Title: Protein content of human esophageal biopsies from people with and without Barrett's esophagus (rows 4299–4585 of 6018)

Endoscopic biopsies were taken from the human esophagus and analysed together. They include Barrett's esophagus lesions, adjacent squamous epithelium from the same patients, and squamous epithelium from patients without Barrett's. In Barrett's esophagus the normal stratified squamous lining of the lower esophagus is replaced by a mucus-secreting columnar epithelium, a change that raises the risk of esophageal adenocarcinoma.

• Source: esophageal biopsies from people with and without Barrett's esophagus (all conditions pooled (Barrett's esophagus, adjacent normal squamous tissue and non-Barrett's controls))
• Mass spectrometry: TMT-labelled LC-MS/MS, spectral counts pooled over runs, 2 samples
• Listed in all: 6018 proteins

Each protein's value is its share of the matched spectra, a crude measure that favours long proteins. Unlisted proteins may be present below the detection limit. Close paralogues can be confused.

Rank,Gene,Name,Abundance (ppm),Seen in
4299,DOCK8,Dedicator of cytokinesis protein 8,23,1/2
4300,HSD17B11,Estradiol 17-beta-dehydrogenase 11,23,1/2
4301,RETREG3,Reticulophagy regulator 3,23,1/2
4302,BRAP,BRCA1-associated protein,23,1/2
4303,RHEB,GTP-binding protein Rheb,23,1/2
4304,WWP2,NEDD4-like E3 ubiquitin-protein ligase WWP2,23,1/2
4305,MPO,Myeloperoxidase,23,1/2
4306,YTHDF2,YTH domain-containing family protein 2,23,1/2
4307,ACSL4,Long-chain-fatty-acid--CoA ligase 4,23,1/2
4308,APOBR,Apolipoprotein B receptor,23,1/2
4309,CNOT3,CCR4-NOT transcription complex subunit 3,23,1/2
4310,RING1,E3 ubiquitin-protein ligase RING1,23,1/2
4311,PHYHD1,Phytanoyl-CoA dioxygenase domain-containing protein 1,23,1/2
4312,GALNT6,Polypeptide N-acetylgalactosaminyltransferase 6,23,1/2
4313,IMPDH1,Inosine-5'-monophosphate dehydrogenase 1,23,1/2
4314,LPA,Apolipoprotein(a),23,1/2
4315,KLC2,Kinesin light chain 2,23,1/2
4316,CLIP2,CAP-Gly domain-containing linker protein 2,23,1/2
4317,TNPO2,Transportin-2,23,1/2
4318,ACTR1B,Beta-centractin,23,1/2
4319,STXBP5,Syntaxin-binding protein 5,23,1/2
4320,AMT,"Aminomethyltransferase, mitochondrial",23,1/2
4321,PRPF38B,Pre-mRNA-splicing factor 38B,23,1/2
4322,LMBRD2,G-protein coupled receptor-associated protein LMBRD2,23,1/2
4323,RHBDF2,Inactive rhomboid protein 2,23,1/2
4324,CCDC137,Coiled-coil domain-containing protein 137,23,1/2
4325,ATF7IP,Activating transcription factor 7-interacting protein 1,23,1/2
4326,Q6ZSR9,Uncharacterized protein FLJ45252,23,1/2
4327,PATL1,Protein PAT1 homolog 1,23,1/2
4328,ADSS1,Adenylosuccinate synthetase isozyme 1,23,1/2
4329,GSTT2B,Glutathione S-transferase theta-2B,23,1/2
4330,ICAM3,Intercellular adhesion molecule 3,23,1/2
4331,NDC1,Nucleoporin NDC1,23,1/2
4332,COMMD6,COMM domain-containing protein 6,23,1/2
4333,DYM,Dymeclin,23,1/2
4334,CRELD2,Protein disulfide isomerase CRELD2,23,1/2
4335,DENND2C,DENN domain-containing protein 2C,23,1/2
4336,ATG16L1,Autophagy-related protein 16-1,23,1/2
4337,WTAP,Pre-mRNA-splicing regulator WTAP,23,1/2
4338,FBLN2,Fibulin-2,23,1/2
4339,PITX1,Pituitary homeobox 1,23,1/2
4340,GTF2F2,General transcription factor IIF subunit 2,23,1/2
4341,RNASE3,Eosinophil cationic protein,23,1/2
4342,CTSA,Lysosomal protective protein,23,1/2
4343,NR2F6,Nuclear receptor subfamily 2 group F member 6,23,1/2
4344,ICAM1,Intercellular adhesion molecule 1,23,1/2
4345,NSA2,Ribosome biogenesis protein NSA2 homolog,23,1/2
4346,SLC16A7,Monocarboxylate transporter 2,23,1/2
4347,UBR1,E3 ubiquitin-protein ligase UBR1,23,1/2
4348,ARMC10,Armadillo repeat-containing protein 10,23,1/2
4349,GSDMB,Gasdermin-B,23,1/2
4350,MRPL46,Large ribosomal subunit protein mL46,23,1/2
4351,NMRAL1,NmrA-like family domain-containing protein 1,23,1/2
4352,EMC7,Endoplasmic reticulum membrane protein complex subunit 7,23,1/2
4353,DMAP1,DNA methyltransferase 1-associated protein 1,23,1/2
4354,PPAN,Suppressor of SWI4 1 homolog,23,1/2
4355,ANO10,Anoctamin-10,23,1/2
4356,CPSF2,Cleavage and polyadenylation specificity factor subunit 2,23,1/2
4357,MBD1,Methyl-CpG-binding domain protein 1,23,1/2
4358,C19orf53,Leydig cell tumor 10 kDa protein homolog,23,1/2
4359,PPP6R1,Serine/threonine-protein phosphatase 6 regulatory subunit 1,23,1/2
4360,LSM2,U6 snRNA-associated Sm-like protein LSm2,23,1/2
4361,WIPI2,WD repeat domain phosphoinositide-interacting protein 2,23,1/2
4362,NUB1,NEDD8 ultimate buster 1,23,1/2
4363,DCTN6,Dynactin subunit 6,23,1/2
4364,TTC39A,Tetratricopeptide repeat protein 39A,23,1/2
4365,RAB8B,Ras-related protein Rab-8B,23,1/2
4366,NOL11,Nucleolar protein 11,23,1/2
4367,GAN,Gigaxonin,23,1/2
4368,NUBPL,Iron-sulfur cluster transfer protein NUBPL,23,1/2
4369,SAP130,Histone deacetylase complex subunit SAP130,23,1/2
4370,SH3RF2,E3 ubiquitin-protein ligase SH3RF2,23,1/2
4371,TGFBRAP1,Transforming growth factor-beta receptor-associated protein 1,23,1/2
4372,SNX33,Sorting nexin-33,23,1/2
4373,SGCD,Delta-sarcoglycan,23,1/2
4374,CCDC127,Coiled-coil domain-containing protein 127,23,1/2
4375,SYTL4,Synaptotagmin-like protein 4,23,1/2
4376,DNAJC19,Mitochondrial import inner membrane translocase subunit TIM14,23,1/2
4377,THOC1,THO complex subunit 1,23,1/2
4378,BORCS6,BLOC-1-related complex subunit 6,23,1/2
4379,INTS4,Integrator complex subunit 4,23,1/2
4380,SFXN2,Sideroflexin-2,23,1/2
4381,RMDN3,Regulator of microtubule dynamics protein 3,23,1/2
4382,GSDMC,Gasdermin-C,23,1/2
4383,COMMD5,COMM domain-containing protein 5,23,1/2
4384,MTFR1L,Mitochondrial fission regulator 1-like,23,1/2
4385,HDDC2,5'-deoxynucleotidase HDDC2,23,1/2
4386,SMG8,Nonsense-mediated mRNA decay factor SMG8,23,1/2
4387,VANGL1,Vang-like protein 1,23,1/2
4388,NKRF,NF-kappa-B-repressing factor,23,1/2
4389,CYFIP2,Cytoplasmic FMR1-interacting protein 2,23,1/2
4390,PRKCB,Protein kinase C beta type,23,1/2
4391,UBQLN4,Ubiquilin-4,23,1/2
4392,ACSL5,Long-chain-fatty-acid--CoA ligase 5,23,1/2
4393,GLS,"Glutaminase kidney isoform, mitochondrial",23,1/2
4394,PARP10,Protein mono-ADP-ribosyltransferase PARP10,23,1/2
4395,ZNFX1,NFX1-type zinc finger-containing protein 1,23,1/2
4396,SH3PXD2B,SH3 and PX domain-containing protein 2B,23,1/2
4397,CAPN8,Calpain-8,23,1/2
4398,PQBP1,Polyglutamine-binding protein 1,23,1/2
4399,SEPTIN6,Septin-6,23,1/2
4400,PARN,Poly(A)-specific ribonuclease PARN,23,1/2
4401,FMNL1,Formin-like protein 1,23,1/2
4402,AMY2A,Pancreatic alpha-amylase,23,1/2
4403,CD14,Monocyte differentiation antigen CD14,23,1/2
4404,PLA2G4B,Cytosolic phospholipase A2 beta,23,1/2
4405,JMJD7,Bifunctional peptidase and (3S)-lysyl hydroxylase JMJD7,23,1/2
4406,FOLR2,Folate receptor beta,23,1/2
4407,GJA1,Gap junction alpha-1 protein,23,1/2
4408,OAS2,2'-5'-oligoadenylate synthase 2,23,1/2
4409,DEPTOR,DEP domain-containing mTOR-interacting protein,23,1/2
4410,IGHV3-7,Immunoglobulin heavy variable 3-7,23,1/2
4411,PNO1,RNA-binding protein PNO1,23,1/2
4412,PFDN4,Prefoldin subunit 4,23,1/2
4413,RBM42,RNA-binding protein 42,23,1/2
4414,MFSD4A,Major facilitator superfamily domain-containing protein 4A,23,1/2
4415,STX17,Syntaxin-17,23,1/2
4416,TIMP3,Metalloproteinase inhibitor 3,23,1/2
4417,GLA,Alpha-galactosidase A,23,1/2
4418,MRPS18B,Small ribosomal subunit protein mS40,23,1/2
4419,COMMD3,COMM domain-containing protein 3,23,1/2
4420,TMEM165,Putative divalent cation/proton antiporter TMEM165,23,1/2
4421,CPVL,Probable serine carboxypeptidase CPVL,23,1/2
4422,NDUFAF3,NADH dehydrogenase [ubiquinone] 1 alpha subcomplex assembly factor 3,23,1/2
4423,ADPGK,ADP-dependent glucokinase,23,1/2
4424,GLMN,Glomulin,23,1/2
4425,PRCC,Proline-rich protein PRCC,23,1/2
4426,CNOT9,CCR4-NOT transcription complex subunit 9,23,1/2
4427,DCAKD,Dephospho-CoA kinase domain-containing protein,23,1/2
4428,DTD1,D-aminoacyl-tRNA deacylase 1,23,1/2
4429,NISCH,Nischarin,23,1/2
4430,RCOR1,REST corepressor 1,20,1/2
4431,COA4,"Cytochrome c oxidase assembly factor 4 homolog, mitochondrial",20,1/2
4432,UPF3B,Regulator of nonsense transcripts 3B,20,1/2
4433,KRT75,"Keratin, type II cytoskeletal 75",20,1/2
4434,FBXO6,F-box only protein 6,20,1/2
4435,APOBEC3C,DNA dC->dU-editing enzyme APOBEC-3C,20,1/2
4436,ISYNA1,Inositol-3-phosphate synthase 1,20,1/2
4437,SLC33A1,Acetyl-coenzyme A transporter 1,20,1/2
4438,DR1,Protein Dr1,20,1/2
4439,MRPS14,Small ribosomal subunit protein uS14m,20,1/2
4440,UBL3,Ubiquitin-like protein 3,20,1/2
4441,SLCO2A1,Solute carrier organic anion transporter family member 2A1,20,1/2
4442,SNAPIN,SNARE-associated protein Snapin,20,1/2
4443,COL5A2,Collagen alpha-2(V) chain,20,1/2
4444,NQO2,Ribosyldihydronicotinamide dehydrogenase [quinone],20,1/2
4445,ZNF22,Zinc finger protein 22,20,1/2
4446,COL5A1,Collagen alpha-1(V) chain,20,1/2
4447,CDKN1B,Cyclin-dependent kinase inhibitor 1B,20,1/2
4448,CDK6,Cyclin-dependent kinase 6,20,1/2
4449,INPP5B,"Type II inositol 1,4,5-trisphosphate 5-phosphatase",20,1/2
4450,DDX47,Probable ATP-dependent RNA helicase DDX47,20,1/2
4451,LGALSL,Galectin-related protein,20,1/2
4452,SPTY2D1,Protein SPT2 homolog,20,1/2
4453,REP15,Rab15 effector protein,20,1/2
4454,DHRS11,Dehydrogenase/reductase SDR family member 11,20,1/2
4455,LCLAT1,Lysocardiolipin acyltransferase 1,20,1/2
4456,PLD3,5'-3' exonuclease PLD3,20,1/2
4457,FLYWCH2,FLYWCH family member 2,20,1/2
4458,MRPL57,Large ribosomal subunit protein mL63,20,1/2
4459,YIPF4,Protein YIPF4,20,1/2
4460,MRPL1,Large ribosomal subunit protein uL1m,20,1/2
4461,MRPL49,Large ribosomal subunit protein mL49,20,1/2
4462,CAPN6,Calpain-6,20,1/2
4463,RPL36AL,Ribosomal protein eL42-like,20,1/2
4464,TFAP2A,Transcription factor AP-2-alpha,20,1/2
4465,USP39,Ubiquitin carboxyl-terminal hydrolase 39,20,1/2
4466,SH3PXD2A,SH3 and PX domain-containing protein 2A,20,1/2
4467,SMAP2,Stromal membrane-associated protein 2,20,1/2
4468,LSG1,Large subunit GTPase 1 homolog,20,1/2
4469,ABCB10,"ATP-binding cassette sub-family B member 10, mitochondrial",20,1/2
4470,IRAG1,"Inositol 1,4,5-triphosphate receptor associated 1",20,1/2
4471,RGS12,Regulator of G-protein signaling 12,20,1/2
4472,CDC40,Pre-mRNA-processing factor 17,20,1/2
4473,NOL3,Nucleolar protein 3,20,1/2
4474,PHF2,Lysine-specific demethylase PHF2,20,1/2
4475,ERAL1,"GTPase Era, mitochondrial",20,1/2
4476,DHRS3,Short-chain dehydrogenase/reductase 3,20,1/2
4477,MOCS3,Adenylyltransferase and sulfurtransferase MOCS3,20,1/2
4478,WIZ,Protein Wiz,20,1/2
4479,RB1,Retinoblastoma-associated protein,20,1/2
4480,MRM3,"rRNA methyltransferase 3, mitochondrial",20,1/2
4481,CDK1,Cyclin-dependent kinase 1,20,1/2
4482,HAPLN1,Hyaluronan and proteoglycan link protein 1,20,1/2
4483,ACP2,Lysosomal acid phosphatase,20,1/2
4484,TFE3,Transcription factor E3,20,1/2
4485,JAK1,Tyrosine-protein kinase JAK1,20,1/2
4486,CHM,Rab proteins geranylgeranyltransferase component A 1,20,1/2
4487,IDUA,Alpha-L-iduronidase,20,1/2
4488,RBM34,RNA-binding protein 34,20,1/2
4489,UGT2B15,UDP-glucuronosyltransferase 2B15,20,1/2
4490,PTEN,"Phosphatidylinositol 3,4,5-trisphosphate 3-phosphatase and dual-specificity protein phosphatase PTEN",20,1/2
4491,ITIH3,Inter-alpha-trypsin inhibitor heavy chain H3,20,1/2
4492,EXOSC9,Exosome complex component RRP45,20,1/2
4493,DMTN,Dematin,20,1/2
4494,RBL2,Retinoblastoma-like protein 2,20,1/2
4495,KRT32,"Keratin, type I cuticular Ha2",20,1/2
4496,AMPD3,AMP deaminase 3,20,1/2
4497,NCKAP1L,Nck-associated protein 1-like,20,1/2
4498,ITGB6,Integrin beta-6,20,1/2
4499,ERLEC1,Endoplasmic reticulum lectin 1,20,1/2
4500,NUDT16,U8 snoRNA-decapping enzyme,20,1/2
4501,RHBDF1,Inactive rhomboid protein 1,20,1/2
4502,MAGI3,"Membrane-associated guanylate kinase, WW and PDZ domain-containing protein 3",20,1/2
4503,SMAD1,Mothers against decapentaplegic homolog 1,20,1/2
4504,GRSF1,G-rich sequence factor 1,20,1/2
4505,KMT2A,Histone-lysine N-methyltransferase 2A,20,1/2
4506,CAP2,Adenylyl cyclase-associated protein 2,20,1/2
4507,SERPINA7,Thyroxine-binding globulin,20,1/2
4508,LGALS8,Galectin-8,20,1/2
4509,IRF2BPL,Probable E3 ubiquitin-protein ligase IRF2BPL,20,1/2
4510,GRHL2,Grainyhead-like protein 2 homolog,20,1/2
4511,HERC1,Probable E3 ubiquitin-protein ligase HERC1,20,1/2
4512,RPS27L,Ribosomal protein eS27-like,20,1/2
4513,PPP3CB,Serine/threonine-protein phosphatase 2B catalytic subunit beta isoform,20,1/2
4514,RPS4Y1,"Small ribosomal subunit protein eS4, Y isoform 1",20,1/2
4515,CSTF2T,Cleavage stimulation factor subunit 2 tau variant,20,1/2
4516,DDX50,ATP-dependent RNA helicase DDX50,20,1/2
4517,MYO1A,Unconventional myosin-Ia,20,1/2
4518,MYO5A,Unconventional myosin-Va,20,1/2
4519,AGFG2,Arf-GAP domain and FG repeat-containing protein 2,20,1/2
4520,RAB4B,Ras-related protein Rab-4B,20,1/2
4521,UAP1L1,UDP-N-acetylhexosamine pyrophosphorylase-like protein 1,20,1/2
4522,ARID1B,AT-rich interactive domain-containing protein 1B,20,1/2
4523,GBP4,Guanylate-binding protein 4,20,1/2
4524,TUBGCP2,Gamma-tubulin complex component 2,20,1/2
4525,CDC42EP4,Cdc42 effector protein 4,20,1/2
4526,SCAF8,SR-related and CTD-associated factor 8,20,1/2
4527,ITGB5,Integrin beta-5,20,1/2
4528,CDC16,Cell division cycle protein 16 homolog,20,1/2
4529,PPIL2,RING-type E3 ubiquitin-protein ligase PPIL2,20,1/2
4530,TARBP1,tRNA (guanosine(18)-2'-O)-methyltransferase TARBP1,20,1/2
4531,UTP4,U3 small nucleolar RNA-associated protein 4 homolog,20,1/2
4532,MCUR1,Mitochondrial calcium uniporter regulator 1,20,1/2
4533,ATG2B,Autophagy-related protein 2 homolog B,20,1/2
4534,TMA16,Translation machinery-associated protein 16,20,1/2
4535,CCDC120,Coiled-coil domain-containing protein 120,20,1/2
4536,ZNF512,Zinc finger protein 512,20,1/2
4537,HSPA12B,Heat shock 70 kDa protein 12B,20,1/2
4538,SPEN,Msx2-interacting protein,20,1/2
4539,PNKP,Bifunctional polynucleotide phosphatase/kinase,20,1/2
4540,TCF25,Ribosome quality control complex subunit TCF25,20,1/2
4541,NUDT12,NAD-capped RNA hydrolase NUDT12,20,1/2
4542,MSTO1,Protein misato homolog 1,20,1/2
4543,IFT27,Intraflagellar transport protein 27 homolog,20,1/2
4544,RAB11FIP5,Rab11 family-interacting protein 5,20,1/2
4545,EMILIN2,EMILIN-2,20,1/2
4546,PCIF1,mRNA (2'-O-methyladenosine-N(6)-)-methyltransferase,20,1/2
4547,CIAO3,Cytosolic iron-sulfur assembly component 3,20,1/2
4548,POLR1B,DNA-directed RNA polymerase I subunit RPA2,20,1/2
4549,PLEKHA2,Pleckstrin homology domain-containing family A member 2,20,1/2
4550,PREB,Guanine nucleotide-exchange factor SEC12,20,1/2
4551,TIGAR,"Fructose-2,6-bisphosphatase TIGAR",20,1/2
4552,INTS7,Integrator complex subunit 7,20,1/2
4553,WDR70,WD repeat-containing protein 70,20,1/2
4554,PAK1IP1,p21-activated protein kinase-interacting protein 1,20,1/2
4555,TERF2IP,Telomeric repeat-binding factor 2-interacting protein 1,20,1/2
4556,UBAP1,Ubiquitin-associated protein 1,20,1/2
4557,TCF20,Transcription factor 20,20,1/2
4558,RAPGEFL1,Rap guanine nucleotide exchange factor-like 1,20,1/2
4559,INTS6,Integrator complex subunit 6,20,1/2
4560,DAPP1,Dual adapter for phosphotyrosine and 3-phosphotyrosine and 3-phosphoinositide,20,1/2
4561,SLC25A46,Mitochondrial outer membrane protein SLC25A46,20,1/2
4562,ZFAND2B,AN1-type zinc finger protein 2B,20,1/2
4563,OS9,Protein OS-9,20,1/2
4564,SCFD2,Sec1 family domain-containing protein 2,20,1/2
4565,KRR1,KRR1 small subunit processome component homolog,20,1/2
4566,MTMR3,"Phosphatidylinositol-3,5-bisphosphate 3-phosphatase MTMR3",20,1/2
4567,GNL2,Nucleolar GTP-binding protein 2,20,1/2
4568,ENDOG,"Endonuclease G, mitochondrial",20,1/2
4569,GRB7,Growth factor receptor-bound protein 7,20,1/2
4570,SETDB1,Histone-lysine N-methyltransferase SETDB1,20,1/2
4571,RGN,Regucalcin,20,1/2
4572,TAF7,Transcription initiation factor TFIID subunit 7,20,1/2
4573,PLEKHG6,Pleckstrin homology domain-containing family G member 6,20,1/2
4574,PLEKHN1,Pleckstrin homology domain-containing family N member 1,20,1/2
4575,NOM1,Nucleolar MIF4G domain-containing protein 1,20,1/2
4576,SLC27A3,Long-chain fatty acid transport protein 3,20,1/2
4577,RPRD2,Regulation of nuclear pre-mRNA domain-containing protein 2,20,1/2
4578,ARID2,AT-rich interactive domain-containing protein 2,20,1/2
4579,VIRMA,Protein virilizer homolog,20,1/2
4580,RPL7L1,Ribosomal protein uL30-like,20,1/2
4581,GRAMD4,GRAM domain-containing protein 4,20,1/2
4582,PSAPL1,Proactivator polypeptide-like 1,20,1/2
4583,ARMC6,Armadillo repeat-containing protein 6,20,1/2
4584,TRIM65,E3 ubiquitin-protein ligase TRIM65,20,1/2
4585,WDR59,GATOR2 complex protein WDR59,20,1/2